# Rattus norvegicus Polr3d, Polymerase (RNA) III (DNA directed) polypeptide D

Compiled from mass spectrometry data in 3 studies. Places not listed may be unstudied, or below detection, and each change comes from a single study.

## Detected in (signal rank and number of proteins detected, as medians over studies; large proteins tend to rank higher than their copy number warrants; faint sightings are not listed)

bone marrow mesenchymal stromal cells: no. 1900 of 7300 (1 study)
heart primordium: no. 2400 of 7200 (1 study)
primitive heart tube: no. 3000 of 7100 (1 study)
neurointermediate lobe of pituitary: no. 4900 of 7800 (1 study)